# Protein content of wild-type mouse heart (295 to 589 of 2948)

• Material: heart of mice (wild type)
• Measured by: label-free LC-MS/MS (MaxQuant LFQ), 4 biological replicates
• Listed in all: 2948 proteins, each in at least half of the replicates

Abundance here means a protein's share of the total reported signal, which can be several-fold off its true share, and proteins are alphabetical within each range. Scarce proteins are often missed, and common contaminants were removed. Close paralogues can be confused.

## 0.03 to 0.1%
• Afg3l2 Mitochondrial inner membrane m-AAA protease component AFG3L2 [Q8JZQ2]
• Anxa5 Annexin A5 [P48036]
• Atp1b1 Sodium/potassium-transporting ATPase subunit beta-1 [P14094]
• Ca2 Carbonic anhydrase 2 [P00920]
• Cfl2 Cofilin-2 [P45591]
• Ctsd Cathepsin D [P18242]
• Dmd Dystrophin [P11531]
• Gfm2 Ribosome-releasing factor 2, mitochondrial [Q8R2Q4]
• H1-2 Histone H1.2 [P15864]
• Hsp90b1 Endoplasmin [P08113]
• Iars2 Isoleucine--tRNA ligase, mitochondrial [Q8BIJ6]
• Jup Junction plakoglobin [Q02257]
• Lamc1 Laminin subunit gamma-1 [P02468]
• Macrod1 ADP-ribose glycohydrolase MACROD1 [Q922B1]
• Maob Amine oxidase [flavin-containing] B [Q8BW75]
• Ndufb7 NADH dehydrogenase [ubiquinone] 1 beta subcomplex subunit 7 [Q9CR61]
• Nid1 Nidogen-1 [P10493]
• P4hb Protein disulfide-isomerase [P09103]
• Pccb Propionyl-CoA carboxylase beta chain, mitochondrial [Q99MN9]
• Serpinb6 Serpin B6 [Q60854]

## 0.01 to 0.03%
• Ablim1 Actin-binding LIM protein 1 [Q8K4G5]
• Acad8 Isobutyryl-CoA dehydrogenase, mitochondrial [Q9D7B6]
• Acad9 Complex I assembly factor ACAD9, mitochondrial [Q8JZN5]
• Acadsb Short/branched chain specific acyl-CoA dehydrogenase, mitochondrial [Q9DBL1]
• Actn4 Alpha-actinin-4 [P57780]
• Acyp2 Acylphosphatase-2 [P56375]
• Adh5 Alcohol dehydrogenase class-3 [P28474]
• Adipoq Adiponectin [Q60994]
• Adk Adenosine kinase [P55264]
• Adsl Adenylosuccinate lyase [P54822]
• Adss1 Adenylosuccinate synthetase isozyme 1 [P28650]
• Ahcy Adenosylhomocysteinase [P50247]
• Ahsg Alpha-2-HS-glycoprotein [P29699]
• Ak2 Adenylate kinase 2, mitochondrial [Q9WTP6]
• Ak3 GTP:AMP phosphotransferase AK3, mitochondrial [Q9WTP7]
• Akr1b10 aldose reductase [G5E895]
• Akr7a2 Aflatoxin B1 aldehyde reductase member 2 [Q8CG76]
• Alad Delta-aminolevulinic acid dehydratase [P10518]
• Aldh5a1 Succinate-semialdehyde dehydrogenase, mitochondrial [Q8BWF0]
• Ap3b1 AP-3 complex subunit beta-1 [Q9Z1T1]
• Apoa4 Apolipoprotein A-IV [P06728]
• Apoo MICOS complex subunit Mic26 [Q9DCZ4]
• Apool MICOS complex subunit Mic27 [Q78IK4]
• Arf1/Arf3 ADP-ribosylation factor 1 [P84078]
• Arhgdia Rho GDP-dissociation inhibitor 1 [Q99PT1]
• Atp5if1 ATPase inhibitor, mitochondrial [O35143]
• Atp5mj ATP synthase F(0) complex subunit j, mitochondrial [P56379]
• Bag3 BAG family molecular chaperone regulator 3 [Q9JLV1]
• Bckdha 2-oxoisovalerate dehydrogenase subunit alpha, mitochondrial [P50136]
• Bcl2l13 Bcl-2-like protein 13 [P59017]
• Bloc1s5 Biogenesis of lysosome-related organelles complex 1 subunit 5 [Q8R015]
• Blvrb Flavin reductase (NADPH) [Q923D2]
• Bsg Basigin [P18572]
• C1qbp Complement component 1 Q subcomponent-binding protein, mitochondrial [O35658]
• Ca1 Carbonic anhydrase 1 [P13634]
• Calr Calreticulin [P14211]
• Cand2 Cullin-associated NEDD8-dissociated protein 2 [Q6ZQ73]
• Canx Calnexin [P35564]
• Capza2 F-actin-capping protein subunit alpha-2 [P47754]
• Cat Catalase [P24270]
• Cav1 Caveolin-1 [P49817]
• Cavin2 Caveolae-associated protein 2 [Q63918]
• Cavin4 Caveolae-associated protein 4 [A2AMM0]
• Cbr1 Carbonyl reductase [NADPH] 1 [P48758]
• Cct2 T-complex protein 1 subunit beta [P80314]
• Cct3 T-complex protein 1 subunit gamma [P80318]
• Cct5 T-complex protein 1 subunit epsilon [P80316]
• Cct8 T-complex protein 1 subunit theta [P42932]
• Cdh13 Cadherin-13 [Q9WTR5]
• Ces1c Carboxylesterase 1C [P23953]
• Ces1d Carboxylesterase 1D [Q8VCT4]
• Cfl1 Cofilin-1 [P18760]
• Ckb Creatine kinase B-type [Q04447]
• Clic4 Chloride intracellular channel protein 4 [Q9QYB1]
• Clip1 CAP-Gly domain-containing linker protein 1 [Q922J3]
• Clybl Citramalyl-CoA lyase, mitochondrial [Q8R4N0]
• Col6a1 Collagen alpha-1(VI) chain [Q04857]
• Col6a2 Collagen alpha-2(VI) chain [Q02788]
• Coq6 Ubiquinone biosynthesis monooxygenase COQ6, mitochondrial [Q8R1S0]
• Coq7 NADPH-dependent 3-demethoxyubiquinone 3-hydroxylase, mitochondrial [P97478]
• Cox6a1 Cytochrome c oxidase subunit 6A1, mitochondrial [P43024]
• Cox7a2 Cytochrome c oxidase subunit 7A2, mitochondrial [P48771]
• Cox7a2l Cytochrome c oxidase subunit 7A2-like, mitochondrial [Q61387]
• Cox7b Cytochrome c oxidase subunit 7B, mitochondrial [P56393]
• Cox7c Cytochrome c oxidase subunit 7C, mitochondrial [P17665]
• Cp Ceruloplasmin [Q61147]
• Ctnna1 Catenin alpha-1 [P26231]
• Ctsb Cathepsin B [P10605]
• Cyb5a Cytochrome b5 [P56395]
• Cyb5r3 NADH-cytochrome b5 reductase 3 [Q9DCN2]
• Dbi Acyl-CoA-binding protein [P31786]
• Dbt Lipoamide acyltransferase component of branched-chain alpha-keto acid dehydrogenase complex, mitochondrial [P53395]
• Ddt D-dopachrome decarboxylase [O35215]
• Dhrs4 Dehydrogenase/reductase SDR family member 4 [Q99LB2]
• Dnm1l Dynamin-1-like protein [Q8K1M6]
• Dpysl2 Dihydropyrimidinase-related protein 2 [O08553]
• Dstn Destrin [Q9R0P5]
• Dynll2 Dynein light chain 2, cytoplasmic [Q9D0M5]
• Dysf Dysferlin [Q9ESD7]
• Eci2 Enoyl-CoA delta isomerase 2 [Q9WUR2]
• Eef1a1 Elongation factor 1-alpha 1 [P10126]
• Eef1d Elongation factor 1-delta [P57776]
• Eef1g Elongation factor 1-gamma [Q9D8N0]
• Ehd1 EH domain-containing protein 1 [Q9WVK4]
• Ehd4 EH domain-containing protein 4 [Q9EQP2]
• Eif4a2 Eukaryotic initiation factor 4A-II [P10630]
• Eif5a/Eif5a2 Eukaryotic translation initiation factor 5A-1 [P63242]
• Epb41 Protein 4.1 [P48193]
• Eprs1 Bifunctional glutamate/proline--tRNA ligase [Q8CGC7]
• Esd S-formylglutathione hydrolase [Q9R0P3]
• Ethe1 Persulfide dioxygenase ETHE1, mitochondrial [Q9DCM0]
• Fahd1 Oxaloacetate tautomerase FAHD1, mitochondrial [Q8R0F8]
• Fahd2a Oxaloacetate tautomerase Fahd2a, mitochondrial [Q3TC72]
• Fam162a Protein FAM162A [Q9D6U8]
• Fermt2 Fermitin family homolog 2 [Q8CIB5]
• Fga Fibrinogen alpha chain [E9PV24]
• Fgb Fibrinogen beta chain [Q8K0E8]
• Fgg Fibrinogen gamma chain [Q8VCM7]
• Fhl2 Four and a half LIM domains protein 2 [O70433]
• Fis1 Mitochondrial fission 1 protein [Q9CQ92]
• Fkbp1a Peptidyl-prolyl cis-trans isomerase FKBP1A [P26883]
• Fkbp3 Peptidyl-prolyl cis-trans isomerase FKBP3 [Q62446]
• Ftl1 Ferritin light chain 1 [P29391]
• Gbe1 1,4-alpha-glucan-branching enzyme [Q9D6Y9]
• Gdi1 Rab GDP dissociation inhibitor alpha [P50396]
• Gfm1 Elongation factor G, mitochondrial [Q8K0D5]
• Gja1 Gap junction alpha-1 protein [P23242]
• Glod4 Glyoxalase domain-containing protein 4 [Q9CPV4]
• Gmpr GMP reductase 1 [Q9DCZ1]
• Gnai2 Guanine nucleotide-binding protein G(i) subunit alpha-2 [P08752]
• Gnb2 Guanine nucleotide-binding protein G(I)/G(S)/G(T) subunit beta-2 [P62880]
• Gpd1 Glycerol-3-phosphate dehydrogenase [NAD(+)], cytoplasmic [P13707]
• Grhpr Glyoxylate reductase/hydroxypyruvate reductase [Q91Z53]
• Grpel1 GrpE protein homolog 1, mitochondrial [Q99LP6]
• Gsta4 Glutathione S-transferase A4 [P24472]
• Gstk1 Glutathione S-transferase kappa 1 [Q9DCM2]
• Gsto1 Glutathione S-transferase omega-1 [O09131]
• Gyg1 Glycogenin-1 [Q9R062]
• Gys1 Glycogen [starch] synthase, muscle [Q9Z1E4]
• H1-0 Histone H1.0 [P10922]
• Hibadh 3-hydroxyisobutyrate dehydrogenase, mitochondrial [Q99L13]
• Hint2 Adenosine 5'-monophosphoramidase HINT2 [Q9D0S9]
• Hmgb1 High mobility group protein B1 [P63158]
• Hmgcl Hydroxymethylglutaryl-CoA lyase, mitochondrial [P38060]
• Hnrnpa2b1 Heterogeneous nuclear ribonucleoproteins A2/B1 [O88569]
• Hnrnpa3 Heterogeneous nuclear ribonucleoprotein A3 [Q8BG05]
• Hnrnpk Heterogeneous nuclear ribonucleoprotein K [P61979]
• Hpx Hemopexin [Q91X72]
• Hsp90aa1 Heat shock protein HSP 90-alpha [P07901]
• Hspa4 Heat shock 70 kDa protein 4 [Q61316]
• Hspb7 Heat shock protein beta-7 [P35385]
• Idh1 Isocitrate dehydrogenase [NADP] cytoplasmic [O88844]
• Ighg/Ighg2a Ig gamma-2A chain C region, A allele [P01863]
• Ighg1 Ig gamma-1 chain C region secreted form [P01868]
• Igkc Immunoglobulin kappa constant [P01837]
• Ivd Isovaleryl-CoA dehydrogenase, mitochondrial [Q9JHI5]
• Jph2 Junctophilin-2 [Q9ET78]
• Kng1 Kininogen-1 [O08677]
• Kpnb1 Importin subunit beta-1 [P70168]
• Lamb1 Laminin subunit beta-1 [P02469]
• Lamb2 Laminin subunit beta-2 [Q61292]
• Lap3 Cytosol aminopeptidase [Q9CPY7]
• Letm1 Mitochondrial proton/calcium exchanger protein [Q9Z2I0]
• Lgals1 Galectin-1 [P16045]
• Lmnb2 Lamin-B2 [P21619]
• Lta4h Leukotriene A-4 hydrolase [P24527]
• Lum Lumican [P51885]
• Map4 Microtubule-associated protein [A0A0G2JFH2]
• Mccc1 Methylcrotonoyl-CoA carboxylase subunit alpha, mitochondrial [Q99MR8]
• Mccc2 Methylcrotonoyl-CoA carboxylase beta chain, mitochondrial [Q3ULD5]
• Me1 NADP-dependent malic enzyme [P06801]
• Me3 NADP-dependent malic enzyme, mitochondrial [Q8BMF3]
• Micos10 MICOS complex subunit Mic10 [Q7TNS2]
• Micos13 MICOS complex subunit MIC13 [Q8R404]
• Mif Macrophage migration inhibitory factor [P34884]
• Mmut Methylmalonyl-CoA mutase, mitochondrial [P16332]
• Mpi Mannose-6-phosphate isomerase [Q924M7]
• Mpst 3-mercaptopyruvate sulfurtransferase [Q99J99]
• Mtch2 Mitochondrial carrier homolog 2 [Q791V5]
• Mtfp1 Mitochondrial fission process protein 1 [Q9CRB8]
• Mtnd4 NADH-ubiquinone oxidoreductase chain 4 [P03911]
• Mtnd5 NADH-ubiquinone oxidoreductase chain 5 [P03921]
• Mtx2 Metaxin-2 [O88441]
• Myh14 Myosin-14 [Q6URW6]
• Myh9 Myosin-9 [Q8VDD5]
• Nampt Nicotinamide phosphoribosyltransferase [Q99KQ4]
• Ndufa11 NADH dehydrogenase [ubiquinone] 1 alpha subcomplex subunit 11 [Q9D8B4]
• Ndufa3 NADH dehydrogenase [ubiquinone] 1 alpha subcomplex subunit 3 [Q9CQ91]
• Ndufb11 NADH dehydrogenase [ubiquinone] 1 beta subcomplex subunit 11, mitochondrial [O09111]
• Ndufb2 NADH dehydrogenase [ubiquinone] 1 beta subcomplex subunit 2, mitochondrial [Q9CPU2]
• Ndufv3 NADH:ubiquinone oxidoreductase core subunit V3 [Q3U422]
• Nfs1 Cysteine desulfurase [Q9Z1J3]
• Nlrx1 NLR family member X1 [Q3TL44]
• Npepps Puromycin-sensitive aminopeptidase [Q11011]
• Nqo1 NAD(P)H dehydrogenase [quinone] 1 [Q64669]
• Nt5c3a Cytosolic 5'-nucleotidase 3A [Q9D020]
• Pabpc4 Polyadenylate-binding protein [A3KFU5]
• Paics Bifunctional phosphoribosylaminoimidazole carboxylase/phosphoribosylaminoimidazole succinocarboxamide synthetase [Q9DCL9]
• Pc Pyruvate carboxylase, mitochondrial [Q05920]
• Pcbp1 Poly(rC)-binding protein 1 [P60335]
• Pcmt1 Protein-L-isoaspartate(D-aspartate) O-methyltransferase [P23506]
• Pdia3 Protein disulfide-isomerase A3 [P27773]
• Pdk1 [Pyruvate dehydrogenase (acetyl-transferring)] kinase isozyme 1, mitochondrial [Q8BFP9]
• Pdk2 [Pyruvate dehydrogenase (acetyl-transferring)] kinase isozyme 2, mitochondrial [Q9JK42]
• Pgam1 Phosphoglycerate mutase 1 [Q9DBJ1]
• Pkp2 Plakophilin-2 [Q9CQ73]
• Plin3 Perilipin-3 [Q9DBG5]
• Plin4 Perilipin-4 [O88492]
• Pln Phospholamban [P61014]
• Plpbp Pyridoxal phosphate homeostasis protein [Q9Z2Y8]
• Ppa2 Inorganic pyrophosphatase 2, mitochondrial [Q91VM9]
• Ppif Peptidyl-prolyl cis-trans isomerase F, mitochondrial [Q99KR7]
• Prkaca cAMP-dependent protein kinase catalytic subunit alpha [P05132]
• Prkar1a cAMP-dependent protein kinase type I-alpha regulatory subunit [Q9DBC7]
• Prkar2a cAMP-dependent protein kinase type II-alpha regulatory subunit [P12367]
• Psma1 Proteasome subunit alpha type-1 [Q9R1P4]
• Psma2 Proteasome subunit alpha type-2 [P49722]
• Psmc1 26S proteasome regulatory subunit 4 [P62192]
• Psmc2 26S proteasome regulatory subunit 7 [P46471]
• Psmd11 26S proteasome non-ATPase regulatory subunit 11 [Q8BG32]
• Psmd2 26S proteasome non-ATPase regulatory subunit 2 [Q8VDM4]
• Ptpn11 Tyrosine-protein phosphatase non-receptor type 11 [P35235]
• Qdpr Dihydropteridine reductase [Q8BVI4]
• Rab1a small monomeric GTPase [Q5SW88]
• Rack1 Small ribosomal subunit protein RACK1 [P68040]
• Ran GTP-binding nuclear protein Ran [P62827]
• Rbpms RNA-binding protein with multiple splicing [Q9WVB0]
• Reep5 Receptor expression-enhancing protein 5 [Q60870]
• Rhoa Transforming protein RhoA [Q9QUI0]
• Rpl13 Large ribosomal subunit protein eL13 [P47963]
• Rpl4 Large ribosomal subunit protein uL4 [Q9D8E6]
• Rpl5 Large ribosomal subunit protein uL18 [P47962]
• Rpl6 Large ribosomal subunit protein eL6 [P47911]
• Rpl7 Large ribosomal subunit protein uL30 [P14148]
• Rpl7a Large ribosomal subunit protein eL8 [P12970]
• Rplp2 Large ribosomal subunit protein P2 [P99027]
• Rps3 Small ribosomal subunit protein uS3 [P62908]
• Rps3a Small ribosomal subunit protein eS1 [P97351]
• Rps4x Small ribosomal subunit protein eS4 [P62702]
• Rps7 Small ribosomal subunit protein eS7 [P62082]
• Rpsa Small ribosomal subunit protein uS2 [P14206]
• Rtn4ip1 NAD(P)H oxidoreductase RTN4IP1, mitochondrial [Q924D0]
• Ryr1 Ryanodine receptor 1 [E9PZQ0]
• S100a10 Protein S100-A10 [P08207]
• Sars2 Serine--tRNA ligase, mitochondrial [Q9JJL8]
• Scp2 Sterol carrier protein 2 [P32020]
• Sdhc Succinate dehydrogenase cytochrome b560 subunit, mitochondrial [Q9CZB0]
• Selenbp1/Selenbp2 Methanethiol oxidase [P17563]
• Serpina1b Alpha-1-antitrypsin 1-2 [P22599]
• Sfn 14-3-3 protein sigma [O70456]
• Slc25a20 Mitochondrial carnitine/acylcarnitine carrier protein [Q9Z2Z6]
• Slirp SRA stem-loop-interacting RNA-binding protein, mitochondrial [Q9D8T7]
• Slmap Sarcolemmal membrane-associated protein [Q3URD3]
• Sorbs1 Sorbin and SH3 domain-containing protein 1 [Q62417]
• Sorbs2 Sorbin and SH3 domain-containing protein 2 [Q3UTJ2]
• Speg Striated muscle-specific serine/threonine-protein kinase [Q62407]
• Spr Sepiapterin reductase [Q64105]
• Stip1 Stress-induced-phosphoprotein 1 [Q60864]
• Taldo1 Transaldolase [Q93092]
• Tcp1 T-complex protein 1 subunit alpha [P11983]
• Tf Serotransferrin [Q921I1]
• Tgm2 Protein-glutamine gamma-glutamyltransferase 2 [P21981]
• Timm44 Mitochondrial import inner membrane translocase subunit TIM44 [O35857]
• Tkt Transketolase [P40142]
• Tln1 Talin-1 [P26039]
• Tln2 Talin-2 [Q71LX4]
• Tmod1 Tropomodulin-1 [P49813]
• Tomm40 Mitochondrial import receptor subunit TOM40 homolog [Q9QYA2]
• Tpt1 Translationally-controlled tumor protein [P63028]
• Trap1 Heat shock protein 75 kDa, mitochondrial [Q9CQN1]
• Trim47 E3 ubiquitin-protein ligase TRIM47 [Q8C0E3]
• Txn Thioredoxin [P10639]
• Txnrd2 Thioredoxin reductase 2, mitochondrial [Q9JLT4]
• Uqcr11 Cytochrome b-c1 complex subunit 10 [Q9CPX8]
• Usp5 Ubiquitin carboxyl-terminal hydrolase 5 [P56399]
• Vapb Vesicle-associated membrane protein-associated protein B [Q9QY76]
• Vwa8 von Willebrand factor A domain-containing protein 8 [Q8CC88]
• Xirp1 Xin actin-binding repeat-containing protein 1 [O70373]
• Ywhab 14-3-3 protein beta/alpha [Q9CQV8]

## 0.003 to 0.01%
• Abhd11 sn-1-specific diacylglycerol lipase ABHD11 [Q8K4F5]
• Acot9/Acot10 Acyl-coenzyme A thioesterase 9, mitochondrial [Q9R0X4]
• Aimp1 Aminoacyl tRNA synthase complex-interacting multifunctional protein 1 [P31230]
• Bphl Serine hydrolase BPHL [Q8R164]
• C5 Complement C5 [P06684]
• Gm8730 [E9Q070]
• Hhatl Protein-cysteine N-palmitoyltransferase HHAT-like protein [Q9D1G3]
• Lmnb1 Lamin-B1 [P14733]
• Lypla1 Acyl-protein thioesterase 1 [P97823]
• Phpt1 14 kDa phosphohistidine phosphatase [Q9DAK9]
• Pitrm1 Presequence protease, mitochondrial [Q8K411]
• Sdhd Succinate dehydrogenase [ubiquinone] cytochrome b small subunit, mitochondrial [Q9CXV1]
• Slc8a1 Sodium/calcium exchanger 1 [P70414]
• Tuba1b Tubulin alpha-1B chain [P05213]
• Unc45b Protein unc-45 homolog B [Q8CGY6]
• Vps35 Vacuolar protein sorting-associated protein 35 [Q9EQH3]